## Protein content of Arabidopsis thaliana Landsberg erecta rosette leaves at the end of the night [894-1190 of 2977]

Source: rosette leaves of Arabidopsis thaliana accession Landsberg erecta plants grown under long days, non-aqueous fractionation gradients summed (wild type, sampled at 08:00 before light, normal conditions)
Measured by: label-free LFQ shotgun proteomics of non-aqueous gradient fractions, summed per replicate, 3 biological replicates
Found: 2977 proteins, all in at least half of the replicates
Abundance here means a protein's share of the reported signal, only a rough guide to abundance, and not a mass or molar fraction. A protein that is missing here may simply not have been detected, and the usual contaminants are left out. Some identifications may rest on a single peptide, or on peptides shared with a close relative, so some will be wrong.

Lactoylglutathione lyase / glyoxalase I family protein (At5g57040) [AT5G57040]: 54 ppm; Inositol-3-phosphate synthase isozyme 1 (IPS1) [P42801]: 54 ppm; unknown protein (At2g35810) [AT2G35810]: 54 ppm; MD-2-related lipid recognition domain-containing protein (AT3G44100.1): 54 ppm; Stress-response A/B barrel domain-containing protein At5g22580 (At5g22580) [Q9FK81]: 53 ppm; 26S proteasome non-ATPase regulatory subunit 4 homolog (RPN10) [P55034]: 53 ppm; TOM1-like protein 1 (TOL1) [Q9LFL3]: 53 ppm; Probable plastid-lipid-associated protein 8, chloroplastic (PAP8) [Q941D3]: 53 ppm; NAD-dependent malic enzyme 2, mitochondrial (NAD-ME2) [Q8L7K9]: 53 ppm; NAD(P)H dehydrogenase (quinone) FQR1 (FQR1) [Q9LSQ5]: 53 ppm; UMP-CMP kinase 3 (UMK3) [O04905]: 53 ppm.
6-phosphogluconate dehydrogenase, decarboxylating 3, chloroplastic (PGD3) [Q9FFR3]: 53 ppm; Delta-1-pyrroline-5-carboxylate synthase A (P5CSA) [P54887]: 53 ppm; Translation initiation factor IF3-2, chloroplastic (IF3-2) [O82234]: 53 ppm; Protein DJ-1 homolog A (DJ1A) [Q9FPF0]: 52 ppm; Tetratricopeptide repeat (TPR)-like superfamily protein (At3g53560) [AT3G53560]: 52 ppm; Nitrogen regulatory protein P-II homolog (GLB1) [Q9ZST4]: 52 ppm; Metacaspase-4 (AMC4) [O64517]: 52 ppm; V-type proton ATPase subunit G2 (VHA-G2) [O82629]: 52 ppm; Red chlorophyll catabolite reductase, chloroplastic (RCCR) [Q8LDU4]: 52 ppm; NAD(P)H-quinone oxidoreductase subunit U, chloroplastic (ndhU) [Q84VQ4]: 52 ppm; Ankyrin repeat domain-containing protein 2B (AKR2B) [Q29Q26]: 52 ppm.
5-methyltetrahydropteroyltriglutamate--homocysteine methyltransferase 2 (MS2) [Q9SRV5]: 52 ppm; Tubulin-folding cofactor A (TFCA) [O04350]: 52 ppm; Tetratricopeptide repeat (TPR)-like superfamily protein (AT1G04530.1): 51 ppm; Mitochondrial dicarboxylate/tricarboxylate transporter DTC (DTC) [Q9C5M0]: 51 ppm; Aspartate aminotransferase, cytoplasmic isozyme 1 (ASP2) [P46645]: 51 ppm; Photosynthetic NDH subunit of lumenal location 3, chloroplastic (PNSL3) [Q9SGH4]: 51 ppm; Heme oxygenase 1, chloroplastic (HO1) [O48782]: 51 ppm; Eukaryotic translation initiation factor 4G (EIF4G) [Q76E23]: 51 ppm; ATP-dependent Clp protease proteolytic subunit-related protein 2, chloroplastic (CLPR2) [Q9XJ36]: 51 ppm; WPP domain-containing protein 2 (WPP2) [Q9C500]: 51 ppm; Pathogenesis-related protein 1 (At2g14610) [P33154]: 50 ppm.
Large ribosomal subunit protein eL34z (RPL34A) [Q42351]: 50 ppm; Large ribosomal subunit protein uL18c (RPL18) [Q9SX68]: 50 ppm; Small ribosomal subunit protein uS3c (rps3) [P56798]: 50 ppm; T-complex protein 1 subunit theta (CCT8) [Q94K05]: 50 ppm; UDP-glucose 6-dehydrogenase 2 (UGD2) [Q9LIA8]: 50 ppm; Photosynthetic NDH subunit of lumenal location 2, chloroplastic (PNSL2) [Q9XI73]: 50 ppm; unknown protein (At5g52960) [AT5G52960]: 50 ppm; Galactose mutarotase-like superfamily protein (At3g17940) [AT3G17940]: 50 ppm; Small ribosomal subunit protein uS4z (RPS9B) [Q9LXG1]: 50 ppm; Stress-response A/B barrel domain-containing protein HS1 (HS1) [Q9LUV2]: 50 ppm; neurofilament protein-related (At3g05900) [AT3G05900]: 50 ppm.
Phenylalanine--tRNA ligase, chloroplastic/mitochondrial (At3g58140) [Q94K73]: 50 ppm; Spermidine synthase 2 (SPDSYN2) [O48661]: 50 ppm; Photosystem II protein D1 (psbA) [P83755]: 49 ppm; Pectin acetylesterase 11 (PAE11) [Q9FH82]: 49 ppm; Calreticulin-3 (CRT3) [O04153]: 49 ppm; Dihydrolipoyllysine-residue acetyltransferase component 3 of pyruvate dehydrogenase complex, mitochondrial (At1g54220) [Q5M729]: 49 ppm; Putative elongation factor TypA-like SVR3, chloroplastic (SVR3) [F4K410]: 49 ppm; Bifunctional L-3-cyanoalanine synthase/cysteine synthase D2 (CYSD2) [Q9SXS7]: 49 ppm; Protein disulfide isomerase-like 1-4 (PDIL1-4) [Q9FF55]: 49 ppm; Actin-depolymerizing factor 2 (ADF2) [Q39251]: 49 ppm; Heterodimeric geranylgeranyl pyrophosphate synthase large subunit 1, chloroplastic (GGPPS1) [P34802]: 48 ppm.
Succinate-semialdehyde dehydrogenase, mitochondrial (ALDH5F1) [Q9SAK4]: 48 ppm; Eukaryotic translation initiation factor 4B2 (EIF4B2) [Q9SAD7]: 48 ppm; Peptide chain release factor PrfB1, chloroplastic (PRFB1) [Q9LVY0]: 48 ppm; Lectin-like protein (LLP) [Q9LZF5]: 48 ppm; Glucose-6-phosphate isomerase 1, chloroplastic (PGI1) [Q8H103]: 48 ppm; Probable ribosome-binding factor A, chloroplastic (At4g34730) [O65693]: 48 ppm; ATP phosphoribosyltransferase 2, chloroplastic (HISN1B) [Q8GSJ1]: 48 ppm; Homoserine kinase (HSK) [Q8L7R2]: 48 ppm; Galactokinase (GAL1) [Q9SEE5]: 47 ppm; OVARIAN TUMOR DOMAIN-containing deubiquitinating enzyme 2 (OTU2) [Q9LPT6]: 47 ppm; Phospho-2-dehydro-3-deoxyheptonate aldolase 2, chloroplastic (DHS2) [Q00218]: 47 ppm.
Arginine biosynthesis bifunctional protein ArgJ, chloroplastic (At2g37500) [Q9ZUR7]: 47 ppm; NADH dehydrogenase [ubiquinone] 1 alpha subcomplex subunit 6 (At3g12260) [Q9LHI0]: 47 ppm; Eukaryotic translation initiation factor 2 subunit beta (EIF2B) [Q41969]: 47 ppm; 26S proteasome non-ATPase regulatory subunit 6 homolog (RPN7) [Q93Y35]: 47 ppm; Methionine aminotransferase BCAT4 (BCAT4) [Q9LE06]: 47 ppm; Peptidyl-prolyl cis-trans isomerase Pin1 (PIN1) [Q9SL42]: 47 ppm; Monothiol glutaredoxin-S17 (GRXS17) [Q9ZPH2]: 46 ppm; Diaminopimelate decarboxylase 2, chloroplastic (LYSA2) [Q94A94]: 46 ppm; DNA damage-repair/toleration protein DRT102 (DRT102) [Q05212]: 46 ppm; Small ribosomal subunit protein bS6c (RPS6) [Q8VY91]: 46 ppm; EP1-like glycoprotein 3 (At1g78850) [Q9ZVA4]: 46 ppm.
Probable protein phosphatase 2C 26 (At2g30170) [O64730]: 46 ppm; Actin-interacting protein 1-2 (AIP1-2) [Q9LV35]: 46 ppm; Peptidyl-prolyl cis-trans isomerase FKBP12 (FKBP12) [Q8LGG0]: 46 ppm; Phragmoplastin DRP1A (DRP1A) [P42697]: 46 ppm; Large ribosomal subunit protein eL8y (RPL7AB) [Q9LZH9]: 46 ppm; Haloacid dehalogenase-like hydrolase domain-containing protein Sgpp (SGPP) [Q9ZVJ5]: 45 ppm; Aluminium induced protein with YGL and LRDR motifs (At5g19140) [AT5G19140]: 45 ppm; Serine carboxypeptidase-like 34 (SCPL34) [Q0WPR4]: 45 ppm; NAD(P)-binding Rossmann-fold superfamily protein (At4g31530) [AT4G31530]: 45 ppm; Protein transport protein SEC13 homolog A (SEC13A) [Q9SRI1]: 45 ppm; Thioredoxin H5 (TRX5) [Q39241]: 45 ppm.
Ubiquitin-ribosomal protein eS31y fusion protein (RPS27AB) [P59232]: 44 ppm; 3-isopropylmalate dehydrogenase 2, chloroplastic (IMDH2) [P93832]: 44 ppm; Ferredoxin C 2, chloroplastic (FDC2) [Q9C7Y4]: 44 ppm; Flotillin-like protein 1 (FLOT1) [Q501E6]: 44 ppm; ATP-dependent Clp protease proteolytic subunit 6, chloroplastic (CLPP6) [Q9SAA2]: 44 ppm; Probable inactive shikimate kinase like 2, chloroplastic (SKL2) [O82290]: 44 ppm; Ribonuclease TUDOR 2 (TSN2) [Q9FLT0]: 44 ppm; Multiple organellar RNA editing factor 2, chloroplastic (MORF2) [O22793]: 44 ppm; Alpha-galactosidase 3 (AGAL3) [Q8VXZ7]: 44 ppm; Acetyl-CoA acetyltransferase 2 (ACCT2) [Q8S4Y1]: 44 ppm; Mitochondrial import receptor subunit TOM9-2 (TOM9-2) [Q9FNC9]: 44 ppm.
Nucleosome assembly protein 1;1 (NAP1;1) [Q9SZI2]: 44 ppm; Uncharacterized protein At5g48480 (At5g48480) [Q9LV66]: 44 ppm; Amidase 1 (AMI1) [Q9FR37]: 43 ppm; Large ribosomal subunit protein bL19cy (At5g47190) [Q8RXX5]: 43 ppm; Ubiquitin receptor RAD23c (RAD23C) [Q84L31]: 43 ppm; Clathrin light chain 2 (CLC2) [O04209]: 43 ppm; Phospholipase A1-IIdelta (At2g42690) [Q9SJI7]: 43 ppm; Galactose mutarotase-like superfamily protein (At4g25900) [AT4G25900]: 43 ppm; Uncharacterized oxidoreductase At1g06690, chloroplastic (At1g06690) [Q94A68]: 43 ppm; Succinate--CoA ligase [ADP-forming] subunit alpha-1, mitochondrial (At5g08300) [P68209]: 43 ppm; 3-phosphoshikimate 1-carboxyvinyltransferase, chloroplastic (At2g45300) [P05466]: 43 ppm.
Aminopeptidase P1 (APP1) [F4JQH3]: 43 ppm; Large ribosomal subunit protein eL33y (RPL35AC) [Q9C912]: 43 ppm; Heterodimeric geranylgeranyl pyrophosphate synthase small subunit, chloroplastic (GGR) [Q39108]: 43 ppm; SAP domain-containing protein (At4g39680) [AT4G39680]: 43 ppm; RNA-binding protein CP31B, chloroplastic (CP31B) [Q9FGS0]: 43 ppm; Thioredoxin-like 2-2, chloroplastic (At4g29670) [Q8LCT3]: 42 ppm; 6-phosphogluconolactonase 3, chloroplastic (PGL3) [Q84WW2]: 42 ppm; Protein ABCI7, chloroplastic (ABCI7) [Q9LQK7]: 42 ppm; Protein of unknown function (DUF3223) (At3g46630) [AT3G46630]: 42 ppm; unknown protein (At1g16210) [AT1G16210]: 42 ppm; Large ribosomal subunit protein eL43y (RPL37AC) [Q8RXU5]: 42 ppm.
Sm-like protein LSM5 (LSM5) [Q9FKB0]: 42 ppm; Photosystem I reaction center subunit V, chloroplastic (PSAG) [Q9S7N7]: 42 ppm; Glutathione S-transferase U5 (GSTU5) [P46421]: 41 ppm; Mitochondrial outer membrane protein porin 2 (VDAC2) [Q9FJX3]: 41 ppm; Tetratricopeptide repeat (TPR)-like superfamily protein (At3g05625) [AT3G05625]: 41 ppm; Co-chaperone GrpE family protein (AT1G36390.2): 41 ppm, found in 2 of 3; Domain of unknown function (DUF3598) (At3g29185) [AT3G29185]: 41 ppm; Malate dehydrogenase 1, peroxisomal (PMDH1) [O82399]: 41 ppm; Thioredoxin-like 4, chloroplastic (At1g07700) [Q9C5C5]: 41 ppm; Aha1 domain-containing protein (At3g12050) [AT3G12050]: 41 ppm; Small ribosomal subunit protein cS23z (At1g68590) [Q9SX22]: 41 ppm, found in 2 of 3.
Alpha-glucan phosphorylase 1 (PHS1) [Q9LIB2]: 41 ppm; Beta-ketoacyl-[acyl-carrier-protein] synthase III, chloroplastic (At1g62640) [P49243]: 41 ppm; Probable beta-D-xylosidase 6 (BXL6) [Q9LXA8]: 41 ppm; Plastocyanin minor isoform, chloroplastic (PETE) [P11490]: 41 ppm; Uncharacterized protein At4g15545 (At4g15545) [Q93W28]: 41 ppm; Isopentenyl-diphosphate Delta-isomerase II, chloroplastic (IPP2) [Q42553]: 41 ppm; GDSL esterase/lipase ESM1 (ESM1) [Q9LJG3]: 40 ppm; GTPase ERA-like, chloroplastic (At5g66470) [Q8VZ74]: 40 ppm; Guanosine deaminase (GSDA) [Q94BU8]: 40 ppm; Small ribosomal subunit protein uS4c (rps4) [P56799]: 40 ppm; Anaerobic nitrite reductase AHB2 (AHB2) [O24521]: 40 ppm.
Transducin/WD40 repeat-like superfamily protein (At1g52730) [AT1G52730]: 40 ppm; Nucleic acid-binding, OB-fold-like protein (At2g04520) [AT2G04520]: 40 ppm; GrpE protein homolog 2, mitochondrial (Mge2) [Q8LB47]: 40 ppm; Small ribosomal subunit protein eS1y (RPS3AB) [Q42262]: 40 ppm; Serine--tRNA ligase, cytoplasmic (At5g27470) [Q39230]: 40 ppm; Probable 3-hydroxyisobutyrate dehydrogenase-like 1, mitochondrial (At4g29120) [Q9SZE1]: 40 ppm; Inosine-5'-monophosphate dehydrogenase 2 (At1g16350) [Q9SA34]: 40 ppm; Chlorophyll a-b binding protein 4, chloroplastic (LHCA4) [P27521]: 40 ppm; Aminoaldehyde dehydrogenase ALDH10A8, chloroplastic (ALDH10A8) [Q9S795]: 40 ppm; glycine-rich protein (At1g27090) [AT1G27090]: 40 ppm; Histone deacetylase HDT2 (HDT2) [Q56WH4]: 39 ppm.
FUNCTIONS IN: molecular_function unknown (At2g30695) [AT2G30695]: 39 ppm; Probable proteasome inhibitor (At3g53970) [Q9M330]: 39 ppm; unknown protein (At2g03420) [AT2G03420]: 39 ppm; 26S proteasome regulatory subunit 8 homolog A (RPT6A) [Q9C5U3]: 39 ppm; 14-3-3-like protein GF14 phi (GRF4) [P46077]: 39 ppm; tubulin alpha-5 (AT5G19780.1): 39 ppm; Jacalin-related lectin 5 (JAL5) [Q9ZU23]: 39 ppm; Fasciclin-like arabinogalactan protein 1 (FLA1) [Q9FM65]: 39 ppm; Peroxisomal membrane protein PEX14 (PEX14) [Q9FXT6]: 39 ppm; Protein SUPPRESSOR OF K(+) TRANSPORT GROWTH DEFECT 1 (SKD1) [Q9ZNT0]: 39 ppm; Gamma-aminobutyrate transaminase POP2, mitochondrial (POP2) [Q94CE5]: 38 ppm.
Chaperonin 60 subunit beta 3, chloroplastic (CPN60B3) [C0Z361]: 38 ppm; Malate dehydrogenase 2, mitochondrial (At3g15020) [Q9LKA3]: 38 ppm; Uncharacterized protein At2g34460, chloroplastic (At2g34460) [Q8H124]: 38 ppm; Peptidyl-prolyl cis-trans isomerase FKBP18, chloroplastic (FKBP18) [Q9LM71]: 38 ppm; 26S proteasome non-ATPase regulatory subunit 8 homolog A (RPN12A) [Q9SGW3]: 38 ppm; Acyl-CoA-binding domain-containing protein 4 (ACBP4) [Q9MA55]: 38 ppm; T-complex protein 1 subunit delta (CCT4) [Q9LV21]: 38 ppm; ATPase GET3B (GET3B) [A1L4Y1]: 38 ppm; UDP-D-apiose/UDP-D-xylose synthase 2 (AXS2) [Q9SGE0]: 38 ppm; Chorismate synthase, chloroplastic (EMB1144) [P57720]: 38 ppm; 12-oxophytodienoate reductase 3 (OPR3) [Q9FUP0]: 38 ppm.
Eukaryotic translation initiation factor 2 subunit alpha homolog (At2g40290) [Q9SIZ2]: 38 ppm; Protein HIGH CHLOROPHYLL FLUORESCENCE PHENOTYPE 173, chloroplastic (HCF173) [Q8W4D6]: 38 ppm; Enhancer of mRNA-decapping protein 4 (VCS) [Q9LTT8]: 38 ppm; MD-2-related lipid recognition domain-containing protein / ML domain-containing protein (At3g11780) [AT3G11780]: 38 ppm; Large ribosomal subunit protein cL37 (PSRP5) [Q9LER7]: 38 ppm, found in 2 of 3; NAD(P)H-quinone oxidoreductase subunit O, chloroplastic (ndhO) [Q9S829]: 37 ppm; Patellin-2 (PATL2) [Q56ZI2]: 37 ppm; Thylakoid lumenal 15.0 kDa protein 2, chloroplastic (At5g52970) [Q9LVV5]: 37 ppm; Chaperonin 60 subunit beta 4, chloroplastic (CPN60B4) [Q9C667]: 37 ppm; Photosystem I assembly factor PSA3, chloroplastic (PSA3) [Q9M3C6]: 37 ppm; Large ribosomal subunit protein uL1y (RPL10AB) [P59230]: 37 ppm, found in 2 of 3.
Guanosine nucleotide diphosphate dissociation inhibitor 1 (GDI1) [Q96254]: 37 ppm; Threonine--tRNA ligase, chloroplastic/mitochondrial 2 (EMB2761) [F4IFC5]: 37 ppm; Glutathione reductase, cytosolic (At3g24170) [P48641]: 37 ppm; ATP-dependent Clp protease proteolytic subunit 2, mitochondrial (CLPP2) [Q9FN42]: 37 ppm; phosphoglucomutase, putative / glucose phosphomutase, putative (At1g70820) [AT1G70820]: 37 ppm; Importin subunit alpha-2 (IMPA2) [F4JL11]: 37 ppm; NAD(P)-binding Rossmann-fold superfamily protein (AT4G20760.1): 37 ppm; L-galactose dehydrogenase (LGALDH) [O81884]: 37 ppm; Nuclear transport factor 2 (NTF2) [Q9FME2]: 37 ppm; alpha/beta-Hydrolases superfamily protein (At2g32520) [AT2G32520]: 36 ppm; Light-harvesting complex-like protein OHP2, chloroplastic (OHP2) [Q9FEC1]: 36 ppm, found in 2 of 3.
Probable calcium-binding protein CML14 (CML14) [Q8VZ50]: 36 ppm; NAD(P)H-quinone oxidoreductase subunit M, chloroplastic (ndhM) [Q2V2S7]: 36 ppm; Cysteine-rich repeat secretory protein 38 (CRRSP38) [Q9LRJ9]: 36 ppm; Saccharopine dehydrogenase (At1g50450) [AT1G50450]: 36 ppm; Phosphoethanolamine N-methyltransferase 2 (NMT2) [Q944H0]: 36 ppm; Ferredoxin--NADP reductase, root isozyme 1, chloroplastic (RFNR1) [Q9M0V6]: 36 ppm; 1,4-dihydroxy-2-naphthoyl-CoA synthase, peroxisomal (MENB) [Q8GYN9]: 36 ppm; Dormancy-associated protein homolog 1 (DRMH1) [P93017]: 36 ppm; Argininosuccinate lyase, chloroplastic (At5g10920) [Q9LEU8]: 36 ppm; Clathrin light chain 3 (At3g51890) [F4J5M9]: 36 ppm; Stearoyl-[acyl-carrier-protein] 9-desaturase 7, chloroplastic (FAB2) [O22832]: 36 ppm.
Tryptophan synthase alpha chain, chloroplastic (TSA1) [Q42529]: 36 ppm; Nudix hydrolase 7 (NUDT7) [Q9SU14]: 36 ppm; Adenine nucleotide alpha hydrolases-like superfamily protein (At3g17020) [AT3G17020]: 36 ppm; Nucleoid-associated protein At4g30620, chloroplastic (At4g30620) [Q9M098]: 36 ppm; Threonine--tRNA ligase, mitochondrial 1 (THRRS) [O04630]: 36 ppm; Multiple organellar RNA editing factor 8, chloroplastic/mitochondrial (MORF8) [Q9LKA5]: 36 ppm; Aldolase-type TIM barrel family protein (AT5G13420.1): 35 ppm; alpha/beta-Hydrolases superfamily protein (At1g35420) [AT1G35420]: 35 ppm; Probable protein phosphatase 2C 62 (At4g33500) [Q93V88]: 35 ppm; RGG repeats nuclear RNA binding protein A (RGGA) [O23523]: 35 ppm; Thioredoxin superfamily protein (At5g65840) [AT5G65840]: 35 ppm.
Prefoldin subunit 6 (PFD6) [Q2HIK4]: 35 ppm; Small ribosomal subunit protein uS9c (RPS9) [Q9XJ27]: 35 ppm; Eukaryotic translation initiation factor 3 subunit A (TIF3A1) [Q9LD55]: 35 ppm; Probable aldo-keto reductase 3 (At1g60690) [O22707]: 35 ppm; Photosynthetic NDH subunit of subcomplex B 3, chloroplastic (PNSB3) [Q9LU21]: 35 ppm; FKBP-like peptidyl-prolyl cis-trans isomerase family protein (At1g26550) [AT1G26550]: 35 ppm; Family of unknown function (DUF662) (At3g52920) [AT3G52920]: 35 ppm; 2-oxoglutarate (2OG) and Fe(II)-dependent oxygenase superfamily protein (At3g19010) [AT3G19010]: 35 ppm; Small ribosomal subunit protein eS19z (RPS19A) [Q9SGA6]: 35 ppm; Small ubiquitin-related modifier 1 (SUMO1) [P55852]: 35 ppm; Actin-depolymerizing factor 4 (ADF4) [Q9ZSK3]: 34 ppm.
Cathepsin B-like protease 3 (CATHB3) [Q94K85]: 34 ppm; Protein REDUCED CHLOROPLAST COVERAGE 1 (REC1) [F4HS99]: 34 ppm; Multiple organellar RNA editing factor 9, chloroplastic (MORF9) [Q9LPZ1]: 34 ppm; Embryogenesis-like protein (EML) [Q9M9H3]: 34 ppm; Thiosulfate/3-mercaptopyruvate sulfurtransferase 2 (STR2) [Q24JL3]: 34 ppm; MLP-like protein 28 (MLP28) [Q9SSK9]: 34 ppm; Phosphomannomutase (PMM) [O80840]: 34 ppm; Phototropin-1 (PHOT1) [O48963]: 34 ppm; Glycine-rich RNA-binding protein RZ1A (RZ1A) [Q9LIN3]: 34 ppm; anthranilate phosphoribosyltransferase, putative (At1g70570) [AT1G70570]: 34 ppm; RNA-processing, Lsm domain (At1g24050) [AT1G24050]: 34 ppm.
Thioredoxin-like protein CITRX, chloroplastic (CITRX) [Q9M7X9]: 34 ppm; Large ribosomal subunit protein P3y (RPP3B) [Q9LVC9]: 34 ppm; Protein MODIFIER OF SNC1 11 (MOS11) [Q9LZ08]: 34 ppm; Translation initiation factor SUI1 family protein (AT5G54760.3): 34 ppm; Enolase 1, chloroplastic (ENO1) [Q9C9C4]: 34 ppm; Small ribosomal subunit protein uS12cz/uS12cy (rps12-A) [P62126]: 34 ppm, found in 2 of 3; 3-isopropylmalate dehydratase small subunit 3 (SSU3) [Q9LYT7]: 34 ppm; Proteinase inhibitor, propeptide (At1g71950) [AT1G71950]: 34 ppm; NADH dehydrogenase [ubiquinone] 1 alpha subcomplex subunit 8-B (At5g18800) [Q8LGE7]: 34 ppm; Clp protease adapter protein ClpF, chloroplastic (CLPF) [Q67Y99]: 34 ppm; Small ribosomal subunit protein eS7z (RPS7A) [Q9C514]: 33 ppm.
Villin-2 (VLN2) [O81644]: 33 ppm; Peroxisomal and mitochondrial division factor 2 (PMD2) [Q9SHJ6]: 33 ppm; Methylthioribose-1-phosphate isomerase (At2g05830) [Q9ZUG4]: 33 ppm; Carboxyl-terminal-processing peptidase 2, chloroplastic (CTPA2) [O23614]: 33 ppm; Glucan endo-1,3-beta-glucosidase 7 (At4g34480) [Q9M069]: 33 ppm; Probable voltage-gated potassium channel subunit beta (KAB1) [O23016]: 33 ppm; 3-oxoacyl-[acyl-carrier-protein] reductase, chloroplastic (At1g24360) [P33207]: 33 ppm; DEAD-box ATP-dependent RNA helicase 38 (RH38) [Q93ZG7]: 33 ppm; Leucine-rich repeat (LRR) family protein (At1g49750) [AT1G49750]: 33 ppm; Small ribosomal subunit protein RACK1y (RACK1B) [Q9C4Z6]: 33 ppm; Small ribosomal subunit protein eS6z (RPS6A) [O48549]: 33 ppm, found in 2 of 3.
Aldolase superfamily protein (At1g12230) [AT1G12230]: 33 ppm; Zinc finger CCCH domain-containing protein 33 (ZFN1) [Q8GXX7]: 33 ppm; Large ribosomal subunit protein eL21x/eL21w (RPL21E) [Q9FDZ9]: 33 ppm, found in 2 of 3; Protein NCA1 (NCA1) [Q9M2V1]: 33 ppm; Peroxidase 12 (PER12) [Q96520]: 33 ppm; Eukaryotic translation initiation factor 3 subunit F (TIF3F1) [O04202]: 33 ppm; biotin/lipoyl attachment domain-containing protein (At3g56130) [AT3G56130]: 32 ppm; Photosynthetic NDH subunit of lumenal location 1, chloroplastic (PNSL1) [O80634]: 32 ppm; Protein of unknown function, DUF538 (At3g07470) [AT3G07470]: 32 ppm; Protein FREE1 (FREE1) [Q9ASS2]: 32 ppm; Thioredoxin O1, mitochondrial (At2g35010) [O64764]: 32 ppm.
Probable elongation factor 1-gamma 1 (At1g09640) [O04487]: 32 ppm; tryptophan synthase beta type 2 (AT5G38530.1): 32 ppm; unknown protein (AT3G52230.1): 32 ppm, found in 2 of 3; Peroxidase 42 (PER42) [Q9SB81]: 32 ppm; LIM domain-containing protein WLIM1 (WLIM1) [Q94JX5]: 32 ppm; Photosystem II reaction center protein H (psbH) [P56780]: 32 ppm, found in 2 of 3; Beta-galactosidase 8 (BGAL8) [Q9SCV4]: 32 ppm; Probable plastid-lipid-associated protein 12, chloroplastic (PAP12) [Q8LAP6]: 32 ppm; Fasciclin-like arabinogalactan protein 8 (FLA8) [O22126]: 32 ppm; GCN5-related N-acetyltransferase 7, chloroplastic (GNAT7) [Q94AC8]: 32 ppm; Fasciclin-like arabinogalactan protein 2 (FLA2) [Q9SU13]: 32 ppm.
EG45-like domain containing protein 2 (EGC2) [Q9ZV52]: 32 ppm; Succinate dehydrogenase [ubiquinone] iron-sulfur subunit 1, mitochondrial (SDH2-1) [Q8LBZ7]: 32 ppm; Probable cysteine protease RD21B (RD21B) [Q9FMH8]: 32 ppm; Adenine phosphoribosyltransferase 1, chloroplastic (APT1) [P31166]: 32 ppm; appr-1-p processing enzyme family protein (At2g40600) [AT2G40600]: 31 ppm; NADH dehydrogenase [ubiquinone] 1 beta subcomplex subunit 9 (CIB22) [Q945M1]: 31 ppm; Protein IN CHLOROPLAST ATPASE BIOGENESIS, chloroplastic (PAB) [Q94JY0]: 31 ppm; Protein SGT1 homolog A (SGT1A) [Q9SUR9]: 31 ppm; Phosphoglucomutase, chloroplastic (PGMP) [Q9SCY0]: 31 ppm; Large ribosomal subunit protein eL38z/eL38y (RPL38A) [O22860]: 31 ppm; Probable protein phosphatase 2C 76 (At5g53140) [Q94AT1]: 31 ppm.